Title: Mus musculus Fbxo45 (F-box/SPRY domain-containing protein 1) [Q8K3B1]

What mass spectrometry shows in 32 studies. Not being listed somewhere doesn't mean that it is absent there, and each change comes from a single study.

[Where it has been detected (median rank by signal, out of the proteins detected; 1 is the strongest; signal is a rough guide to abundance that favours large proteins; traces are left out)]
- primary neurons	#1300 of 9200 (1 study)
- cortical neurons	#2900 of 6200 (2 studies, 1000 to 4800)
- hippocampus	#3200 of 6000 (3 studies, 2000 to 5800)
- naive CD4+ T cells	#2900 of 4500 (1 study)
- subcutaneous adipose tissue	#4100 of 8700 (1 study)
- spinal cord stem cell cultures	#4100 of 7700 (1 study)
- visceral adipose tissue	#4400 of 8700 (1 study)
- heart	#3900 of 5900 (1 study)
- Th17 cells	#4000 of 6000 (1 study)
- brain	#5300 of 9400 (3 studies, 2400 to 6400)
- hippocampal neurons	#5000 of 8000 (1 study)
- pancreas	#4900 of 7400 (2 studies, 4800 to 5000)
- IMG microglial cells	#5100 of 8300 (1 study)
- hippocampal graft (Homo sapiens with Mus musculus)	#5100 of 7600 (1 study)
- spinal cord macrophages	#5400 of 8400 (1 study)
- microglia	#5100 of 7400 (1 study)
- cerebral cortex	#5700 of 8600 (1 study)
- lung	#6300 of 9400 (2 studies, 6200 to 6300)
- glomeruli	#6800 of 9700 (1 study)

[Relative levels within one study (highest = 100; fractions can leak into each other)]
- dorsal spinal cord 100, dorsal root ganglion 13
- fractions of neural stem cells: nucleus 100, cytosol 58, whole 48

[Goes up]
- quiescent primary lung fibroblasts from mice, grown to confluence in culture | 32 °C vs 37 °C, both in 350 mOsm/l medium | 1.3x (n=2)

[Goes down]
- primary B cells from mouse lymph nodes | activated vs naive | 2.6x (n=3)
- B cells purified from lymph nodes of adult C57BL/6 mice | anti-IgM + anti-CD40 + IL-4 (40 h) vs naive | 2.4x (n=3)
- B cells purified from lymph nodes of adult C57BL/6 mice | anti-IgM + IL-4 (40 h) vs naive | 5.4x (n=3)
- brain of C57BL/6J mice | 4 weeks vs 1 week of age | 1.7x (n=9)
- mouse Hepa1-6 hepatoma cells | 6-AN/Cys@ZIF-8 (24 h) vs untreated | 1.6x (n=4)
- oocyte-like cells (mini-oocytes) induced in culture from mouse embryonic stem cells vs fully grown oocytes collected from ovaries of mice | 8F mini-oocytes (day 21) vs in vivo fully grown oocytes | quantified only in In vivo oocytes (n=3)
- subcutaneous white adipose tissue of male C57BL/6J mice | cold (5 °C) vs thermoneutral (30 °C), 3 weeks | 1.7x (n=5)

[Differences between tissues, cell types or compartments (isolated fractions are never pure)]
- Mus musculus | dorsal spinal cord vs dorsal root ganglia | 7.6x higher (n=6)
- mouse neural stem cells | nucleus vs whole cell input | 2.1x higher (n=4)
- mouse neural stem cells | nucleus vs cytosol | 1.7x higher (n=4)